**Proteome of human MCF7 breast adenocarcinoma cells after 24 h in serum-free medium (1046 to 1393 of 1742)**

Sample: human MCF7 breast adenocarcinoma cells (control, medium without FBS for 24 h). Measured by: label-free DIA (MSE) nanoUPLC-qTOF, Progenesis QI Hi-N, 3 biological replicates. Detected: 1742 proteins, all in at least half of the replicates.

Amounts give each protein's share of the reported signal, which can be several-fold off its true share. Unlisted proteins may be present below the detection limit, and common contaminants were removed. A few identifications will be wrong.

1046. LMNB2, Lamin-B2; 140 ppm
1047. SEC31A, Protein transport protein Sec31A; 140 ppm
1048. SNRNP70, U1 small nuclear ribonucleoprotein 70 kDa; 140 ppm
1049. MOV10L1, RNA helicase Mov10l1; 140 ppm
1050. ALMS1, Alstrom syndrome protein 1; 140 ppm
1051. AP2B1, AP-2 complex subunit beta; 140 ppm
1052. PAFAH1B2, Platelet-activating factor acetylhydrolase IB subunit alpha2; 140 ppm
1053. PSMD1, 26S proteasome non-ATPase regulatory subunit 1; 140 ppm
1054. CTPS1, CTP synthase 1; 140 ppm
1055. C9orf163, Uncharacterized protein C9orf163; 140 ppm
1056. HELZ, Probable helicase with zinc finger domain; 140 ppm
1057. OAT, Ornithine aminotransferase, mitochondrial; 140 ppm
1058. SLC25A11, Mitochondrial 2-oxoglutarate/malate carrier protein; 140 ppm
1059. MON2, Protein MON2 homolog; 140 ppm
1060. DYNC1LI1, Cytoplasmic dynein 1 light intermediate chain 1; 140 ppm
1061. ACAA1, 3-ketoacyl-CoA thiolase, peroxisomal; 140 ppm
1062. CUL3, Cullin-3; 140 ppm
1063. NUBP2, Cytosolic Fe-S cluster assembly factor NUBP2; 130 ppm
1064. JAK2, Tyrosine-protein kinase JAK2; 130 ppm
1065. ARMT1, Damage-control phosphatase ARMT1; 130 ppm
1066. CEP135, Centrosomal protein of 135 kDa; 130 ppm
1067. MYO1D, Unconventional myosin-Id; 130 ppm
1068. VAMP8, Vesicle-associated membrane protein 8; 130 ppm
1069. API5, Apoptosis inhibitor 5; 130 ppm
1070. NRXN3, Neurexin-3; 130 ppm
1071. DDX39A, ATP-dependent RNA helicase DDX39A; 130 ppm
1072. SVIL, Supervillin; 130 ppm
1073. MARS1, Methionine--tRNA ligase, cytoplasmic; 130 ppm
1074. RPRD1B, Regulation of nuclear pre-mRNA domain-containing protein 1B; 130 ppm
1075. SPTBN4, Spectrin beta chain; 130 ppm
1076. POLI, DNA polymerase iota; 130 ppm
1077. RAB25, Ras-related protein Rab-25; 130 ppm
1078. MYG1, MYG1 exonuclease; 130 ppm
1079. FBL, rRNA 2'-O-methyltransferase fibrillarin; 130 ppm
1080. CES1, Liver carboxylesterase 1; 130 ppm
1081. MAGOH/MAGOHB, Protein mago nashi homolog; 130 ppm
1082. EFTUD2, 116 kDa U5 small nuclear ribonucleoprotein component; 130 ppm
1083. ACE, Angiotensin-converting enzyme; 130 ppm
1084. PPP1CA, Serine/threonine-protein phosphatase PP1-alpha catalytic subunit; 130 ppm
1085. GFM1, Elongation factor G, mitochondrial; 130 ppm
1086. PHF3, PHD finger protein 3; 130 ppm
1087. MBOAT7, Membrane-bound acylglycerophosphatidylinositol O-acyltransferase MBOAT7; 130 ppm
1088. RAD50, DNA repair protein RAD50; 130 ppm
1089. NCBP1, Nuclear cap-binding protein subunit 1; 130 ppm
1090. EIF3CL/EIF3C, Eukaryotic translation initiation factor 3 subunit C-like protein; 130 ppm
1091. HARS1, Histidine--tRNA ligase, cytoplasmic; 130 ppm
1092. LPCAT1, Lysophosphatidylcholine acyltransferase 1; 130 ppm
1093. ALDOB, Fructose-bisphosphate aldolase B; 130 ppm
1094. UBFD1, Ubiquitin domain-containing protein UBFD1; 130 ppm
1095. RSU1, Ras suppressor protein 1; 130 ppm
1096. WDPCP, WD repeat-containing and planar cell polarity effector protein fritz homolog; 130 ppm
1097. SDCBP, Syntenin-1; 130 ppm
1098. AIMP1, Aminoacyl tRNA synthase complex-interacting multifunctional protein 1; 130 ppm
1099. CLIC3, Chloride intracellular channel protein 3; 130 ppm
1100. AIMP2, Aminoacyl tRNA synthase complex-interacting multifunctional protein 2; 130 ppm
1101. ACSBG2, Long-chain-fatty-acid--CoA ligase ACSBG2; 120 ppm
1102. PRDM13, PR domain zinc finger protein 13; 120 ppm
1103. PEA15, Astrocytic phosphoprotein PEA-15; 120 ppm
1104. VPS13C, Vacuolar protein sorting-associated protein 13C; 120 ppm
1105. CAPZA2, F-actin-capping protein subunit alpha-2; 120 ppm
1106. KIF21A, Kinesin-like protein KIF21A; 120 ppm
1107. PCMT1, Protein-L-isoaspartate(D-aspartate) O-methyltransferase; 120 ppm
1108. LUC7L2, Putative RNA-binding protein Luc7-like 2; 120 ppm
1109. GTPBP4, GTP-binding protein 4; 120 ppm
1110. STRAP, Serine-threonine kinase receptor-associated protein; 120 ppm
1111. AHCYL2/AHCYL1, Adenosylhomocysteinase 3; 120 ppm
1112. ATP5PF, ATP synthase peripheral stalk subunit F6, mitochondrial; 120 ppm
1113. PYGM, Glycogen phosphorylase, muscle form; 120 ppm
1114. TNPO1, Transportin-1; 120 ppm
1115. ARHGAP23, Rho GTPase-activating protein 23; 120 ppm
1116. WASHC5, WASH complex subunit 5; 120 ppm
1117. CUL2, Cullin-2; 120 ppm
1118. CLTCL1, Clathrin heavy chain 2; 120 ppm
1119. EML2, Echinoderm microtubule-associated protein-like 2; 120 ppm
1120. EIF4E, Eukaryotic translation initiation factor 4E; 120 ppm
1121. UBTF, Nucleolar transcription factor 1; 120 ppm
1122. UHRF1, E3 ubiquitin-protein ligase UHRF1; 120 ppm
1123. TACSTD2, Tumor-associated calcium signal transducer 2; 120 ppm
1124. TNS1, Tensin-1; 120 ppm
1125. PDCD10, Programmed cell death protein 10; 120 ppm
1126. KTN1, Kinectin; 120 ppm
1127. TERT, Telomerase reverse transcriptase; 120 ppm
1128. NPC2, NPC intracellular cholesterol transporter 2; 120 ppm
1129. DLST, Dihydrolipoyllysine-residue succinyltransferase component of 2-oxoglutarate dehydrogenase complex, mitochondrial; 120 ppm
1130. ZNF84, Zinc finger protein 84; 120 ppm
1131. ANKRD36B/ANKRD36, Ankyrin repeat domain-containing protein 36B; 120 ppm
1132. PFDN5, Prefoldin subunit 5; 120 ppm
1133. RTCB, RNA-splicing ligase RtcB homolog; 120 ppm
1134. CHD4, Chromodomain-helicase-DNA-binding protein 4; 120 ppm
1135. MRC1, Macrophage mannose receptor 1; 120 ppm
1136. TMPO, Lamina-associated polypeptide 2, isoform alpha; 120 ppm
1137. EIF5B, Eukaryotic translation initiation factor 5B; 120 ppm
1138. F11, Coagulation factor XI; 120 ppm
1139. PRPF4, U4/U6 small nuclear ribonucleoprotein Prp4; 120 ppm
1140. FTSJ3, pre-rRNA 2'-O-ribose RNA methyltransferase FTSJ3; 120 ppm
1141. MAP4K2, Mitogen-activated protein kinase kinase kinase kinase 2; 110 ppm
1142. MAP4K4, Mitogen-activated protein kinase kinase kinase kinase 4; 110 ppm
1143. KLC1, Kinesin light chain 1; 110 ppm
1144. PRKG2, cGMP-dependent protein kinase 2; 110 ppm
1145. LCP1, Plastin-2; 110 ppm
1146. ATP6V0C, V-type proton ATPase 16 kDa proteolipid subunit c; 110 ppm
1147. LARP1, La-related protein 1; 110 ppm
1148. SSRP1, FACT complex subunit SSRP1; 110 ppm
1149. ZMPSTE24, CAAX prenyl protease 1 homolog; 110 ppm
1150. NAMPT, Nicotinamide phosphoribosyltransferase; 110 ppm
1151. ACOT7, Cytosolic acyl coenzyme A thioester hydrolase; 110 ppm
1152. RGS9, Regulator of G-protein signaling 9; 110 ppm
1153. PRPF31, U4/U6 small nuclear ribonucleoprotein Prp31; 110 ppm
1154. KIF9, Kinesin-like protein KIF9; 110 ppm
1155. SERPINI2, Serpin I2; 110 ppm
1156. EXT2, Exostosin-2; 110 ppm
1157. CEP162, Centrosomal protein of 162 kDa; 110 ppm
1158. VARS1, Valine--tRNA ligase; 110 ppm
1159. TRPS1, Zinc finger transcription factor Trps1; 110 ppm
1160. DCTPP1, dCTP pyrophosphatase 1; 110 ppm
1161. GSK3B, Glycogen synthase kinase-3 beta; 110 ppm
1162. CC2D1A, Coiled-coil and C2 domain-containing protein 1A; 110 ppm
1163. PDCD5, Programmed cell death protein 5; 110 ppm
1164. CPNE4, Copine-4; 110 ppm
1165. RRBP1, Ribosome-binding protein 1; 110 ppm
1166. CYB5R3, NADH-cytochrome b5 reductase 3; 110 ppm
1167. IVD, Isovaleryl-CoA dehydrogenase, mitochondrial; 110 ppm
1168. RPLP1, Large ribosomal subunit protein P1; 110 ppm
1169. ZNF71, Endothelial zinc finger protein-induced by tumor necrosis factor alpha; 110 ppm
1170. PMPCB, Mitochondrial-processing peptidase subunit beta; 110 ppm
1171. PIP4K2C, Phosphatidylinositol 5-phosphate 4-kinase type-2 gamma; 110 ppm
1172. RPA1, Replication protein A 70 kDa DNA-binding subunit; 110 ppm
1173. ABCC12, ATP-binding cassette sub-family C member 12; 110 ppm
1174. KIF27, Kinesin-like protein KIF27; 110 ppm
1175. CLIC4, Chloride intracellular channel protein 4; 110 ppm
1176. HECW2, E3 ubiquitin-protein ligase HECW2; 100 ppm
1177. SMC1A, Structural maintenance of chromosomes protein 1A; 100 ppm
1178. ARF6, ADP-ribosylation factor 6; 100 ppm
1179. FLII, Protein flightless-1 homolog; 100 ppm
1180. PIK3CB, Phosphatidylinositol 4,5-bisphosphate 3-kinase catalytic subunit beta isoform; 100 ppm
1181. EML5, Echinoderm microtubule-associated protein-like 5; 100 ppm
1182. DNM3, Dynamin-3; 100 ppm
1183. ANKHD1, Ankyrin repeat and KH domain-containing protein 1; 100 ppm
1184. FDFT1, Squalene synthase; 100 ppm
1185. VAV2, Guanine nucleotide exchange factor VAV2; 100 ppm
1186. ATP6V0A1, V-type proton ATPase 116 kDa subunit a 1; 100 ppm
1187. DCTN2, Dynactin subunit 2; 100 ppm
1188. PGLS, 6-phosphogluconolactonase; 100 ppm
1189. CPSF1, Cleavage and polyadenylation specificity factor subunit 1; 100 ppm
1190. GRN, Progranulin; 100 ppm
1191. RIGI, Antiviral innate immune response receptor RIG-I; 100 ppm
1192. MTBP, Mdm2-binding protein; 100 ppm
1193. RESF1, Retroelement silencing factor 1; 100 ppm
1194. S100A14, Protein S100-A14; 100 ppm
1195. BCLAF1, Bcl-2-associated transcription factor 1; 100 ppm
1196. LDHAL6A, L-lactate dehydrogenase A-like 6A; 100 ppm
1197. SRPRB, Signal recognition particle receptor subunit beta; 100 ppm
1198. TIAM2, Rho guanine nucleotide exchange factor TIAM2; 100 ppm
1199. ACO1, Cytoplasmic aconitate hydratase; 100 ppm
1200. SPR, Sepiapterin reductase; 100 ppm
1201. NAP1L4, Nucleosome assembly protein 1-like 4; 100 ppm
1202. RAB27B/RAB27A, Ras-related protein Rab-27B; 100 ppm
1203. EIF2AK2, Interferon-induced, double-stranded RNA-activated protein kinase; 100 ppm
1204. MYO1C, Unconventional myosin-Ic; 100 ppm
1205. KIF19, Kinesin-like protein KIF19; 100 ppm
1206. IFT172, Intraflagellar transport protein 172 homolog; 100 ppm
1207. RANGAP1, Ran GTPase-activating protein 1; 100 ppm
1208. FH, Fumarate hydratase, mitochondrial; 99 ppm
1209. ARB2BP, Putative protein ARB2BP; 99 ppm
1210. OXR1, Oxidation resistance protein 1; 99 ppm
1211. STOM, Stomatin; 98 ppm
1212. DHX37, Probable ATP-dependent RNA helicase DHX37; 98 ppm
1213. PUS7L, Pseudouridylate synthase PUS7L; 98 ppm
1214. CYFIP2, Cytoplasmic FMR1-interacting protein 2; 98 ppm
1215. XPOT, Exportin-T; 97 ppm
1216. RO60, RNA-binding protein RO60; 97 ppm
1217. ADA, Adenosine deaminase; 97 ppm
1218. BCAS2, Pre-mRNA-splicing factor SPF27; 97 ppm
1219. GPC5, Glypican-5; 97 ppm
1220. ZC3H13, Zinc finger CCCH domain-containing protein 13; 96 ppm
1221. ASNS, Asparagine synthetase [glutamine-hydrolyzing]; 95 ppm
1222. CAD, Multifunctional protein CAD; 95 ppm
1223. TPP2, Tripeptidyl-peptidase 2; 95 ppm
1224. TRPM6, Transient receptor potential cation channel subfamily M member 6; 95 ppm
1225. RICTOR, Rapamycin-insensitive companion of mTOR; 94 ppm
1226. RBM25, RNA-binding protein 25; 94 ppm
1227. CYB5B, Cytochrome b5 type B; 94 ppm
1228. SKIC3, Superkiller complex protein 3; 94 ppm
1229. PPP3CB/PPP3CA, Serine/threonine-protein phosphatase 2B catalytic subunit beta isoform; 93 ppm
1230. TNPO3, Transportin-3; 93 ppm
1231. PPFIA1, Liprin-alpha-1; 93 ppm
1232. GNPTAB, N-acetylglucosamine-1-phosphotransferase subunits alpha/beta; 93 ppm
1233. UBE2K, Ubiquitin-conjugating enzyme E2 K; 93 ppm
1234. AK3, GTP:AMP phosphotransferase AK3, mitochondrial; 92 ppm
1235. PLXNC1, Plexin-C1; 92 ppm
1236. PFDN6, Prefoldin subunit 6; 92 ppm
1237. RAB3D, Ras-related protein Rab-3D; 92 ppm
1238. HSPBP1, Hsp70-binding protein 1; 92 ppm
1239. PSMD5, 26S proteasome non-ATPase regulatory subunit 5; 92 ppm
1240. CYP27B1, 25-hydroxyvitamin D-1 alpha hydroxylase, mitochondrial; 92 ppm
1241. TNPO2, Transportin-2; 91 ppm
1242. GRK4, G protein-coupled receptor kinase 4; 91 ppm
1243. RAPGEF2, Rap guanine nucleotide exchange factor 2; 90 ppm
1244. CROCC2, Ciliary rootlet coiled-coil protein 2; 90 ppm
1245. ATP2B2, Plasma membrane calcium-transporting ATPase 2; 90 ppm
1246. PCYT1B, Choline-phosphate cytidylyltransferase B; 90 ppm
1247. NLN, Neurolysin, mitochondrial; 90 ppm
1248. CCAR2, Cell cycle and apoptosis regulator protein 2; 89 ppm
1249. BAG5, BAG family molecular chaperone regulator 5; 89 ppm
1250. STIL, SCL-interrupting locus protein; 89 ppm
1251. PTPRM, Receptor-type tyrosine-protein phosphatase mu; 89 ppm
1252. SLC12A5, Solute carrier family 12 member 5; 89 ppm
1253. OXCT1, Succinyl-CoA:3-ketoacid coenzyme A transferase 1, mitochondrial; 88 ppm
1254. SAFB2, Scaffold attachment factor B2; 88 ppm
1255. MYO1A, Unconventional myosin-Ia; 88 ppm
1256. DNAJC11, DnaJ homolog subfamily C member 11; 88 ppm
1257. USP39, Ubiquitin carboxyl-terminal hydrolase 39; 88 ppm
1258. GAN, Gigaxonin; 88 ppm
1259. HMGCS1, Hydroxymethylglutaryl-CoA synthase, cytoplasmic; 88 ppm
1260. ROBO2, Roundabout homolog 2; 87 ppm
1261. EMC3, ER membrane protein complex subunit 3; 87 ppm
1262. NOL3, Nucleolar protein 3; 87 ppm
1263. RBM39, RNA-binding protein 39; 86 ppm
1264. PICALM, Phosphatidylinositol-binding clathrin assembly protein; 86 ppm
1265. EML6, Echinoderm microtubule-associated protein-like 6; 86 ppm
1266. MAP3K19, Mitogen-activated protein kinase kinase kinase 19; 86 ppm
1267. SUCLG2, Succinate--CoA ligase [GDP-forming] subunit beta, mitochondrial; 85 ppm
1268. RTN4, Reticulon-4; 85 ppm
1269. DENND4A, C-myc promoter-binding protein; 85 ppm
1270. UFL1, E3 UFM1-protein ligase 1; 84 ppm
1271. PCYOX1, Prenylcysteine oxidase 1; 84 ppm
1272. MINK1, Misshapen-like kinase 1; 84 ppm
1273. ZNF7, Zinc finger protein 7; 84 ppm
1274. TARBP1, tRNA (guanosine(18)-2'-O)-methyltransferase TARBP1; 84 ppm
1275. BCR, Breakpoint cluster region protein; 84 ppm
1276. PDS5B, Sister chromatid cohesion protein PDS5 homolog B; 84 ppm
1277. RPL37A, Large ribosomal subunit protein eL43; 83 ppm
1278. DDX18, ATP-dependent RNA helicase DDX18; 83 ppm
1279. MYH16, Putative uncharacterized protein MYH16; 82 ppm
1280. SKIC8, Superkiller complex protein 8; 82 ppm
1281. STK39, STE20/SPS1-related proline-alanine-rich protein kinase; 82 ppm
1282. ELAVL1, ELAV-like protein 1; 82 ppm
1283. UBQLN1, Ubiquilin-1; 81 ppm
1284. DYSF, Dysferlin; 81 ppm
1285. VPS16, Vacuolar protein sorting-associated protein 16 homolog; 80 ppm
1286. GFUS, GDP-L-fucose synthase; 80 ppm
1287. CSTF2, Cleavage stimulation factor subunit 2; 80 ppm
1288. NASP, Nuclear autoantigenic sperm protein; 80 ppm
1289. ARPC1B, Actin-related protein 2/3 complex subunit 1B; 79 ppm
1290. PES1, Pescadillo homolog; 79 ppm
1291. STK24, Serine/threonine-protein kinase 24; 79 ppm
1292. GRPEL1, GrpE protein homolog 1, mitochondrial; 79 ppm
1293. TK1, Thymidine kinase, cytosolic; 79 ppm
1294. NT5DC3, 5'-nucleotidase domain-containing protein 3; 79 ppm
1295. RGPD5, RANBP2-like and GRIP domain-containing protein 5/6; 79 ppm
1296. SF1, Splicing factor 1; 78 ppm
1297. RAB13, Ras-related protein Rab-13; 78 ppm
1298. ITPKB, Inositol-trisphosphate 3-kinase B; 78 ppm
1299. DNA2, DNA replication ATP-dependent helicase/nuclease DNA2; 78 ppm
1300. KAT6B, Histone acetyltransferase KAT6B; 78 ppm
1301. ARFGEF2, Brefeldin A-inhibited guanine nucleotide-exchange protein 2; 78 ppm
1302. EIF3G, Eukaryotic translation initiation factor 3 subunit G; 78 ppm
1303. STAM, Signal transducing adapter molecule 1; 78 ppm
1304. ARL1, ADP-ribosylation factor-like protein 1; 78 ppm
1305. CDK5RAP2, CDK5 regulatory subunit-associated protein 2; 77 ppm
1306. GOLGA4, Golgin subfamily A member 4; 77 ppm
1307. SPG11, Spatacsin; 77 ppm
1308. OS9, Protein OS-9; 77 ppm
1309. FAM98B, Protein FAM98B; 77 ppm
1310. PIPSL, Putative PIP5K1A and PSMD4-like protein; 77 ppm
1311. HDAC1, Histone deacetylase 1; 76 ppm
1312. FBLL1, RNA 2'-O-methyltransferase FBLL1; 76 ppm
1313. DTYMK, Thymidylate kinase; 76 ppm
1314. PCK1, Phosphoenolpyruvate carboxykinase, cytosolic [GTP]; 76 ppm
1315. RASGEF1B, Ras-GEF domain-containing family member 1B; 76 ppm
1316. NAA16, N-alpha-acetyltransferase 16, NatA auxiliary subunit; 76 ppm
1317. DSG2, Desmoglein-2; 76 ppm
1318. NIPSNAP3A, Protein NipSnap homolog 3A; 76 ppm
1319. ZFC3H1, Zinc finger C3H1 domain-containing protein; 76 ppm
1320. TXNL1, Thioredoxin-like protein 1; 76 ppm
1321. NHS, Actin remodeling regulator NHS; 76 ppm
1322. DIAPH1, Protein diaphanous homolog 1; 75 ppm
1323. TOP3A, DNA topoisomerase 3-alpha; 75 ppm
1324. VPS29, Vacuolar protein sorting-associated protein 29; 75 ppm
1325. MTREX, Exosome RNA helicase MTR4; 74 ppm
1326. PPIAL4A/PPIAL4E/PPIAL4H/…, Peptidyl-prolyl cis-trans isomerase A-like 4A; 74 ppm
1327. RRM2B, Ribonucleoside-diphosphate reductase subunit M2 B; 74 ppm
1328. SLC1A5, Neutral amino acid transporter B(0); 74 ppm
1329. GOLPH3, Golgi phosphoprotein 3; 74 ppm
1330. PTPN11, Tyrosine-protein phosphatase non-receptor type 11; 74 ppm
1331. PCDHA13, Protocadherin alpha-13; 74 ppm
1332. TMF1, TATA element modulatory factor; 73 ppm
1333. DYNC1LI2, Cytoplasmic dynein 1 light intermediate chain 2; 73 ppm
1334. WDR81, WD repeat-containing protein 81; 73 ppm
1335. TBCE, Tubulin-specific chaperone E; 73 ppm
1336. EGFR, Epidermal growth factor receptor; 72 ppm
1337. PAPSS1, Bifunctional 3'-phosphoadenosine 5'-phosphosulfate synthase 1; 72 ppm
1338. DKC1, H/ACA ribonucleoprotein complex subunit DKC1; 72 ppm
1339. CYB5R1, NADH-cytochrome b5 reductase 1; 72 ppm
1340. HMCES, Abasic site processing protein HMCES; 72 ppm
1341. PNPO, Pyridoxine-5'-phosphate oxidase; 72 ppm
1342. CCDC88A, Girdin; 72 ppm
1343. MARCKS, Myristoylated alanine-rich C-kinase substrate; 72 ppm
1344. LMO7, LIM domain only protein 7; 72 ppm
1345. TRPM7, Transient receptor potential cation channel subfamily M member 7; 71 ppm
1346. PTBP3, Polypyrimidine tract-binding protein 3; 71 ppm
1347. CARM1, Histone-arginine methyltransferase CARM1; 71 ppm
1348. ZNF518B, Zinc finger protein 518B; 71 ppm
1349. HERC6, Probable E3 ubiquitin-protein ligase HERC6; 71 ppm
1350. XPO7, Exportin-7; 71 ppm
1351. EIF4G2, Eukaryotic translation initiation factor 4 gamma 2; 70 ppm
1352. TANC2, Protein TANC2; 70 ppm
1353. IQGAP2, Ras GTPase-activating-like protein IQGAP2; 70 ppm
1354. RAB34, Ras-related protein Rab-34; 70 ppm
1355. RNPEPL1, Aminopeptidase RNPEPL1; 70 ppm
1356. RPS6KA5, Ribosomal protein S6 kinase alpha-5; 70 ppm
1357. UCHL5, Ubiquitin carboxyl-terminal hydrolase isozyme L5; 70 ppm
1358. ENO3, Beta-enolase; 70 ppm
1359. MYH15, Myosin-15; 69 ppm
1360. RPS26/RPS26P11, Small ribosomal subunit protein eS26; 69 ppm
1361. SON, Protein SON; 69 ppm
1362. INPP4B, Inositol polyphosphate 4-phosphatase type II; 69 ppm
1363. ATP1B3, Sodium/potassium-transporting ATPase subunit beta-3; 69 ppm
1364. PC, Pyruvate carboxylase, mitochondrial; 68 ppm
1365. HFM1, Probable ATP-dependent DNA helicase HFM1; 68 ppm
1366. COPS5, COP9 signalosome complex subunit 5; 68 ppm
1367. WDR5, WD repeat-containing protein 5; 68 ppm
1368. MYO7B, Unconventional myosin-VIIb; 68 ppm
1369. LIG1, DNA ligase 1; 68 ppm
1370. FARSB, Phenylalanine--tRNA ligase beta subunit; 68 ppm
1371. CYFIP1, Cytoplasmic FMR1-interacting protein 1; 68 ppm
1372. TRPM3, Transient receptor potential cation channel subfamily M member 3; 68 ppm
1373. NSUN2, RNA cytosine C(5)-methyltransferase NSUN2; 68 ppm
1374. ELAC2, Zinc phosphodiesterase ELAC protein 2; 68 ppm
1375. ZIC2, Zinc finger protein ZIC 2; 68 ppm
1376. SBF2, Myotubularin-related protein 13; 68 ppm
1377. ATP6V0D1, V-type proton ATPase subunit d 1; 68 ppm
1378. RCOR1, REST corepressor 1; 67 ppm
1379. CKMT1A, Creatine kinase U-type, mitochondrial; 67 ppm
1380. CCDC175, Coiled-coil domain-containing protein 175; 67 ppm
1381. ESRP1, Epithelial splicing regulatory protein 1; 67 ppm
1382. EIF3J, Eukaryotic translation initiation factor 3 subunit J; 67 ppm
1383. MUSK, Muscle, skeletal receptor tyrosine-protein kinase; 67 ppm
1384. U2SURP, U2 snRNP-associated SURP motif-containing protein; 67 ppm
1385. RAD23A, UV excision repair protein RAD23 homolog A; 67 ppm
1386. ADH5, Alcohol dehydrogenase class-3; 67 ppm
1387. PDK1, [Pyruvate dehydrogenase (acetyl-transferring)] kinase isozyme 1, mitochondrial; 66 ppm
1388. DOCK8, Dedicator of cytokinesis protein 8; 66 ppm
1389. ABCC5, ATP-binding cassette sub-family C member 5; 66 ppm
1390. DRG1, Developmentally-regulated GTP-binding protein 1; 66 ppm
1391. PRKACB/PRKACA, cAMP-dependent protein kinase catalytic subunit beta; 66 ppm
1392. ATP6V1B2, V-type proton ATPase subunit B, brain isoform; 66 ppm
1393. CD9, CD9 antigen; 66 ppm